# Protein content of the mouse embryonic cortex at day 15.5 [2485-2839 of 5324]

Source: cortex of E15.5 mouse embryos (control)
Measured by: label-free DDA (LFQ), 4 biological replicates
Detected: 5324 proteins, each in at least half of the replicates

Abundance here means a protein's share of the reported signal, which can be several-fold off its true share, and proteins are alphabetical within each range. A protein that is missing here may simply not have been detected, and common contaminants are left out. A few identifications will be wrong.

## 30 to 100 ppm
Aak1 (AP2-associated protein kinase 1)
Abcf3 (ATP-binding cassette sub-family F member 3)
Ablim1 (Actin-binding LIM protein 1)
Acad8 (Isobutyryl-CoA dehydrogenase, mitochondrial)
Acadl (Long-chain specific acyl-CoA dehydrogenase, mitochondrial)
Acadvl (Very long-chain specific acyl-CoA dehydrogenase, mitochondrial)
Acp2 (Lysosomal acid phosphatase)
Adam10 (Disintegrin and metalloproteinase domain-containing protein 10)
Adpgk (ADP-dependent glucokinase)
Afg3l2 (Mitochondrial inner membrane m-AAA protease component AFG3L2)
Agap1 (Arf-GAP with GTPase, ANK repeat and PH domain-containing protein 1)
Ahsa2 (Activator of 90 kDa heat shock protein ATPase homolog 2)
Aif1l (Allograft inflammatory factor 1-like)
Akap9 (A kinase anchor protein 9)
Akr1b8 (Aldose reductase-related protein 2)
Akt1s1 (Proline-rich AKT1 substrate 1)
Aldh16a1 (Aldehyde dehydrogenase family 16 member A1)
Aldh3a2 (Aldehyde dehydrogenase family 3 member A2)
Anapc5 (Anaphase-promoting complex subunit 5)
Ankle2 (Ankyrin repeat and LEM domain-containing protein 2)
Ankrd28 (Serine/threonine-protein phosphatase 6 regulatory ankyrin repeat subunit A)
Anks1a (Ankyrin repeat and SAM domain-containing protein 1A)
Ap3m1 (AP-3 complex subunit mu-1)
Arhgap21 (Rho GTPase-activating protein 21)
Arhgef1 (Rho guanine nucleotide exchange factor 1)
Arpc1b (Actin-related protein 2/3 complex subunit 1B)
Aspscr1 (Tether containing UBX domain for GLUT4)
Atxn7l3b (Ataxin-7-like protein 3B)
Bag1 (BAG family molecular chaperone regulator 1)
Bag2 (BAG family molecular chaperone regulator 2)
Bcar1 (Breast cancer anti-estrogen resistance protein 1)
Bcl2l1 (Bcl-2-like protein 1)
Bhlhe22/Bhlhe23 (Class E basic helix-loop-helix protein 22)
Bod1 (Biorientation of chromosomes in cell division protein 1)
Brsk1 (Serine/threonine-protein kinase BRSK1)
Cadm2 (Cell adhesion molecule 2)
Camk1 (Calcium/calmodulin-dependent protein kinase type 1)
Camsap1 (Calmodulin-regulated spectrin-associated protein 1)
Ccdc22 (Coiled-coil domain-containing protein 22)
Ccdc43 (Coiled-coil domain-containing protein 43)
Ccnh (Cyclin-H)
Ccnk (Cyclin-K)
Ccnt1 (Cyclin-T1)
Cct6b (T-complex protein 1 subunit zeta-2)
Cd99 (CD99 antigen)
Cdc37l1 (Hsp90 co-chaperone Cdc37-like 1)
Cdc42se2 (CDC42 small effector protein 2)
Cdk13 (Cyclin-dependent kinase 13)
Cdkn2aip (CDKN2A-interacting protein)
Celf1 (CUGBP Elav-like family member 1)
Cers6 (Ceramide synthase 6)
Cggbp1 (CGG triplet repeat-binding protein 1)
Chtop (Chromatin target of PRMT1 protein)
Clip1 (CAP-Gly domain-containing linker protein 1)
Clptm1 (Putative lipid scramblase CLPTM1)
Cnpy4 (Protein canopy homolog 4)
Cnrip1 (CB1 cannabinoid receptor-interacting protein 1)
Coa3 (Cytochrome c oxidase assembly factor 3 homolog, mitochondrial)
Coa7 (Cytochrome c oxidase assembly factor 7)
Commd5 (COMM domain-containing protein 5)
Cpe (Carboxypeptidase E)
Cpsf2 (Cleavage and polyadenylation specificity factor subunit 2)
Cpsf3 (Cleavage and polyadenylation specificity factor subunit 3)
Cryz (Quinone oxidoreductase)
Cryzl1 (Quinone oxidoreductase-like protein 1)
Ctsz (Cathepsin Z)
Dab2ip (Disabled homolog 2-interacting protein)
Dad1 (Dolichyl-diphosphooligosaccharide--protein glycosyltransferase subunit DAD1)
Dap3 (Small ribosomal subunit protein mS29)
Dcc (Netrin receptor DCC)
Dck (Deoxycytidine kinase)
Decr1 (2,4-dienoyl-CoA reductase [(3E)-enoyl-CoA-producing], mitochondrial)
Derpc (Decreased expression in renal and prostate cancer protein)
Dhodh (Dihydroorotate dehydrogenase (quinone), mitochondrial)
Dhx29 (ATP-dependent RNA helicase DHX29)
Dnajc10 (DnaJ homolog subfamily C member 10)
Dnajc11 (DnaJ homolog subfamily C member 11)
Dnajc2 (DnaJ homolog subfamily C member 2)
Dnajc6 (Auxilin)
Dpf2 (Zinc finger protein ubi-d4)
Dpm3 (Dolichol-phosphate mannosyltransferase subunit 3)
Dync1i1 (Cytoplasmic dynein 1 intermediate chain 1)
Ech1 (Delta(3,5)-Delta(2,4)-dienoyl-CoA isomerase, mitochondrial)
Ehmt1 (Histone-lysine N-methyltransferase EHMT1)
Eif2b2 (Translation initiation factor eIF2B subunit beta)
Eloa (Elongin-A)
Emc10 (ER membrane protein complex subunit 10)
Emc2 (ER membrane protein complex subunit 2)
Emc3 (ER membrane protein complex subunit 3)
Ephb2 (Ephrin type-B receptor 2)
Ercc6l (DNA excision repair protein ERCC-6-like)
Exoc3 (Exocyst complex component 3)
Exoc4 (Exocyst complex component 4)
Exoc8 (Exocyst complex component 8)
Exosc10 (Exosome complex component 10)
Fam168a (Protein FAM168A)
Fdft1 (Squalene synthase)
Fkbp5 (Peptidyl-prolyl cis-trans isomerase FKBP5)
Fmnl2 (Formin-like protein 2)
Fntb (Protein farnesyltransferase subunit beta)
Fsd1 (Fibronectin type III and SPRY domain-containing protein 1)
Fzd2 (Frizzled-2)
Gabpa (GA-binding protein alpha chain)
Gabpb1 (GA-binding protein subunit beta-1)
Gatad2a (Transcriptional repressor p66 alpha)
Gcat (2-amino-3-ketobutyrate coenzyme A ligase, mitochondrial)
Gcdh (Glutaryl-CoA dehydrogenase, mitochondrial)
Gcsh (Glycine cleavage system H protein, mitochondrial)
Gemin5 (Gem-associated protein 5)
Gfpt1 (Glutamine--fructose-6-phosphate aminotransferase [isomerizing] 1)
Gga2 (ADP-ribosylation factor-binding protein GGA2)
Gid8 (Glucose-induced degradation protein 8 homolog)
Gins3 (DNA replication complex GINS protein PSF3)
Glmn (Glomulin)
Gltp (Glycolipid transfer protein)
Gmpr2 (GMP reductase 2)
Gng10 (Guanine nucleotide-binding protein G(I)/G(S)/G(O) subunit gamma-10)
Gng3 (Guanine nucleotide-binding protein G(I)/G(S)/G(O) subunit gamma-3)
Golph3l (Golgi phosphoprotein 3-like)
Gpx4 (Phospholipid hydroperoxide glutathione peroxidase GPX4)
Gripap1 (GRIP1 associated protein 1)
Grk2 (Beta-adrenergic receptor kinase 1)
Gsta4 (Glutathione S-transferase A4)
Gtf3c1 (General transcription factor 3C polypeptide 1)
Gtf3c4 (General transcription factor 3C polypeptide 4)
Gtf3c5 (General transcription factor 3C polypeptide 5)
Guk1 (Guanylate kinase)
Hacd3 (Very-long-chain (3R)-3-hydroxyacyl-CoA dehydratase 3)
Hddc2 (5'-deoxynucleotidase HDDC2)
Hk2 (Hexokinase-2)
Hpca (Neuron-specific calcium-binding protein hippocalcin)
Hspbp1 (Hsp70-binding protein 1)
Htra2 (Serine protease HTRA2, mitochondrial)
Iah1 (Isoamyl acetate-hydrolyzing esterase 1 homolog)
Iars2 (Isoleucine--tRNA ligase, mitochondrial)
Igbp1 (Immunoglobulin-binding protein 1)
Igf2r (Cation-independent mannose-6-phosphate receptor)
Igsf8 (Immunoglobulin superfamily member 8)
Ints4 (Integrator complex subunit 4)
Isca2 (Iron-sulfur cluster assembly 2 homolog, mitochondrial)
Itfg1 (T-cell immunomodulatory protein)
Itga6 (Integrin alpha-6)
Itih2 (Inter-alpha-trypsin inhibitor heavy chain H2)
Iws1 (Protein IWS1 homolog)
Kctd12 (BTB/POZ domain-containing protein KCTD12)
Kdm3b (Lysine-specific demethylase 3B)
Kif11 (Kinesin-like protein KIF11)
Kifap3 (Kinesin-associated protein 3)
Klhdc2 (Kelch domain-containing protein 2)
Larp1 (La-related protein 1)
Larp4 (La-related protein 4)
Ldah (Lipid droplet-associated hydrolase)
Lgmn (Legumain)
Lhpp (Phospholysine phosphohistidine inorganic pyrophosphate phosphatase)
Lig3 (DNA ligase 3)
Limch1 (LIM and calponin homology domains-containing protein 1)
Lxn (Latexin)
Lyar (Cell growth-regulating nucleolar protein)
Madd (MAP kinase-activating death domain protein)
Map2k1 (Dual specificity mitogen-activated protein kinase kinase 1)
Map4k5 (Mitogen-activated protein kinase kinase kinase kinase 5)
Mapre3 (Microtubule-associated protein RP/EB family member 3)
Mark1 (Serine/threonine-protein kinase MARK1)
Mast1 (Microtubule-associated serine/threonine-protein kinase 1)
Mccc1 (Methylcrotonoyl-CoA carboxylase subunit alpha, mitochondrial)
Mcts1 (Malignant T-cell-amplified sequence 1)
Mcu (Calcium uniporter protein, mitochondrial)
Mecr (Enoyl-[acyl-carrier-protein] reductase, mitochondrial)
Med1 (Mediator of RNA polymerase II transcription subunit 1)
Med25 (Mediator of RNA polymerase II transcription subunit 25)
Mex3d (RNA-binding protein MEX3D)
Mllt3 (Protein AF-9)
Mphosph6 (M-phase phosphoprotein 6)
Mrfap1 (MORF4 family-associated protein 1)
Mrpl28 (Large ribosomal subunit protein bL28m)
Mrpl37 (Large ribosomal subunit protein mL37)
Mrpl40 (Large ribosomal subunit protein mL40)
Mrps27 (Small ribosomal subunit protein mS27)
Mrps33 (Small ribosomal subunit protein mS33)
Mrps34 (Small ribosomal subunit protein mS34)
Mrps35 (Small ribosomal subunit protein mS35)
Mturn (Maturin)
Myh4/Myh1 (Myosin-4)
Myo6 (Unconventional myosin-VI)
Naa20 (N-alpha-acetyltransferase 20)
Naa30 (N-alpha-acetyltransferase 30)
Naa38 (N-alpha-acetyltransferase 38, NatC auxiliary subunit)
Nacad (NAC-alpha domain-containing protein 1)
Nav1 (Neuron navigator 1)
Ncapg (Non-SMC condensin I complex, subunit G)
Ncbp2 (Nuclear cap-binding protein subunit 2)
Ndufab1 (Acyl carrier protein, mitochondrial)
Negr1 (Neuronal growth regulator 1)
Nipsnap3b (Protein NipSnap homolog 3B)
Nisch (Nischarin)
Nob1 (RNA-binding protein NOB1)
Noc2l (Nucleolar complex protein 2 homolog)
Nt5c2 (Cytosolic purine 5'-nucleotidase)
Ntmt1 (N-terminal Xaa-Pro-Lys N-methyltransferase 1)
Nubp1 (Cytosolic Fe-S cluster assembly factor NUBP1)
Nudcd1 (NudC domain-containing protein 1)
Nudt16l1 (Tudor-interacting repair regulator protein)
Numa1 (Nuclear mitotic apparatus protein 1)
Nup160 (Nuclear pore complex protein Nup160)
Nup54 (Nuclear pore complex protein Nup54)
Ogdhl (2-oxoglutarate dehydrogenase-like, mitochondrial)
Os9 (Protein OS-9)
Osbpl8 (Oxysterol-binding protein-related protein 8)
Pacsin2 (Protein kinase C and casein kinase substrate in neurons protein 2)
Paf1 (RNA polymerase II-associated factor 1 homolog)
Pak5 (Serine/threonine-protein kinase PAK 5)
Pals2 (Protein PALS2)
Pbk (Lymphokine-activated killer T-cell-originated protein kinase)
Pcdhgc3 (Protocadherin gamma-C3)
Pcid2 (PCI domain-containing protein 2)
Pcif1 (mRNA (2'-O-methyladenosine-N(6)-)-methyltransferase)
Pdcd10 (Programmed cell death protein 10)
Pdcl (Phosducin-like protein)
Pdhx (Pyruvate dehydrogenase protein X component, mitochondrial)
Pef1 (Peflin)
Pepd (Xaa-Pro dipeptidase)
Pes1 (Pescadillo homolog)
Pex5 (Peroxisomal targeting signal 1 receptor)
Pgs1 (CDP-diacylglycerol--glycerol-3-phosphate 3-phosphatidyltransferase, mitochondrial)
Phactr4 (Phosphatase and actin regulator 4)
Phf23 (PHD finger protein 23)
Phyhipl (Phytanoyl-CoA hydroxylase-interacting protein-like)
Pkia (cAMP-dependent protein kinase inhibitor alpha)
Plekha6 (Pleckstrin homology domain-containing family A member 6)
Plxna3 (Plexin-A3)
Plxna4 (Plexin-A4)
Pmvk (Phosphomevalonate kinase)
Pola1 (DNA polymerase alpha catalytic subunit)
Polb (DNA polymerase beta)
Pole3 (DNA polymerase epsilon subunit 3)
Polr2a (DNA-directed RNA polymerase II subunit RPB1)
Polr2i (DNA-directed RNA polymerase II subunit RPB9)
Pomp (Proteasome maturation protein)
Ppat (Amidophosphoribosyltransferase)
Ppox (Protoporphyrinogen oxidase)
Ppp6r1 (Serine/threonine-protein phosphatase 6 regulatory subunit 1)
Prcp (Lysosomal Pro-X carboxypeptidase)
Prex1 (Phosphatidylinositol 3,4,5-trisphosphate-dependent Rac exchanger 1 protein)
Prim1 (DNA primase small subunit)
Prkdc (DNA-dependent protein kinase catalytic subunit)
Prrc1 (Protein PRRC1)
Prrc2b (Proline-rich coiled-coil 2B)
Prxl2a (Peroxiredoxin-like 2A)
Psme4 (Proteasome activator complex subunit 4)
Ptges2 (Prostaglandin E synthase 2)
Ptpn1 (Tyrosine-protein phosphatase non-receptor type 1)
Purb (Transcriptional regulator protein Pur-beta)
Pycr1 (Pyrroline-5-carboxylate reductase 1, mitochondrial)
QNG1 (Queuosine 5'-phosphate N-glycosylase/hydrolase)
Qtrt1 (Queuine tRNA-ribosyltransferase catalytic subunit 1)
Rabggta (Geranylgeranyl transferase type-2 subunit alpha)
Rac3 (Ras-related C3 botulinum toxin substrate 3)
Rad21 (Double-strand-break repair protein rad21 homolog)
Rap1a (Ras-related protein Rap-1A)
Rap2a (Ras-related protein Rap-2a)
Rbm17 (Splicing factor 45)
Rbm42 (RNA-binding protein 42)
Rbm4b/Rbm4 (RNA-binding protein 4B)
Rbm6 (RNA binding motif protein 6)
Rbpj (Recombining binding protein suppressor of hairless)
Reep1 (Receptor expression-enhancing protein 1)
Rfc2 (Replication factor C subunit 2)
Rfc3 (Replication factor C subunit 3)
Rhog (Rho-related GTP-binding protein RhoG)
Rnps1 (RNA-binding protein with serine-rich domain 1)
Robo2 (Roundabout homolog 2)
Rock1 (Rho-associated protein kinase 1)
Rock2 (Rho-associated protein kinase 2)
Rpp30 (Ribonuclease P protein subunit p30)
Rprd1a (Regulation of nuclear pre-mRNA domain-containing protein 1A)
Rrp1 (Ribosomal RNA processing protein 1 homolog A)
Rrs1 (Ribosome biogenesis regulatory protein homolog)
Rsl1d1 (Ribosomal L1 domain-containing protein 1)
Rtf1 (RNA polymerase-associated protein RTF1 homolog)
Saal1 (Protein SAAL1)
Safb (Scaffold attachment factor B1)
Samd4a (Protein Smaug homolog 1)
Sap130 (Histone deacetylase complex subunit SAP130)
Sap30bp (SAP30-binding protein)
Satb2 (DNA-binding protein SATB2)
Scyl1 (N-terminal kinase-like protein)
Scyl2 (SCY1-like protein 2)
Sdf2l1 (Stromal cell-derived factor 2-like protein 1)
Sec16a (Protein transport protein Sec16A)
Seh1l (Nucleoporin SEH1)
Sel1l (Protein sel-1 homolog 1)
Selenon (Selenoprotein N)
Septin8 (Septin-8)
Serpinc1 (Antithrombin-III)
Sh3bgrl2 (SH3 domain-binding glutamic acid-rich-like protein 2)
Shoc2 (Leucine-rich repeat protein SHOC-2)
Sin3a (Paired amphipathic helix protein Sin3a)
Slk (STE20-like serine/threonine-protein kinase)
Smad5 (Mothers against decapentaplegic homolog 5)
Smap2 (Stromal membrane-associated protein 2)
Smyd5 (Protein-lysine N-trimethyltransferase SMYD5)
Snx27 (Sorting nexin-27)
Sox11 (Transcription factor SOX-11)
Spag9 (C-Jun-amino-terminal kinase-interacting protein 4)
Spast (Spastin)
Specc1l (Cytospin-A)
Sra1 (Steroid receptor RNA activator 1)
Srek1 (Splicing regulatory glutamine/lysine-rich protein 1)
Srp14 (Signal recognition particle 14 kDa protein)
Srpk2 (SRSF protein kinase 2)
Stam2 (Signal transducing adapter molecule 2)
Stau1 (Double-stranded RNA-binding protein Staufen homolog 1)
Stk38 (Serine/threonine-protein kinase 38)
Stk4 (Serine/threonine-protein kinase 4)
Stmn3 (Stathmin-3)
Stx8 (Syntaxin-8)
Svbp (Small vasohibin-binding protein)
Syn2 (Synapsin-2)
Syp (Synaptophysin)
Tbc1d17 (TBC1 domain family member 17)
Tbc1d4 (TBC1 domain family member 4)
Tenm4 (Teneurin-4)
Tfam (Transcription factor A, mitochondrial)
Tfrc (Transferrin receptor protein 1)
Thumpd3 (tRNA (guanine(6)-N(2))-methyltransferase THUMP3)
Thy1 (Thy-1 membrane glycoprotein)
Tm9sf2 (Transmembrane 9 superfamily member 2)
Tmed2 (Transmembrane emp24 domain-containing protein 2)
Tmeff1 (Tomoregulin-1)
Tnpo2 (Transportin-2)
Togaram1 (TOG array regulator of axonemal microtubules protein 1)
Tom1l2 (TOM1-like protein 2)
Tprkb (EKC/KEOPS complex subunit Tprkb)
Tssc4 (U5 small nuclear ribonucleoprotein TSSC4)
Ttc3 (E3 ubiquitin-protein ligase TTC3)
Tubgcp2 (Gamma-tubulin complex component 2)
Tut7 (Terminal uridylyltransferase 7)
Txndc9 (Thioredoxin domain-containing protein 9)
Ubqln4 (Ubiquilin-4)
Uck1 (Uridine-cytidine kinase 1)
Usp32 (Ubiquitin carboxyl-terminal hydrolase 32)
Usp39 (Ubiquitin carboxyl-terminal hydrolase 39)
Vangl2 (Vang-like protein 2)
Vash1 (Tubulinyl-Tyr carboxypeptidase 1)
Vps26a (Vacuolar protein sorting-associated protein 26A)
Xab2 (Pre-mRNA-splicing factor SYF1)
Xrcc1 (DNA repair protein XRCC1)
Xrcc5 (X-ray repair cross-complementing protein 5)
Zc3h18 (Zinc finger CCCH domain-containing protein 18)
Zeb2 (Zinc finger E-box-binding homeobox 2)
Zfand1 (AN1-type zinc finger protein 1)
Zmpste24 (CAAX prenyl protease 1 homolog)
Znf219 (Zinc finger protein 219)
Zwint (Outer kinetochore KNL1 complex subunit ZWINT)
Zyg11b (Protein zyg-11 homolog B)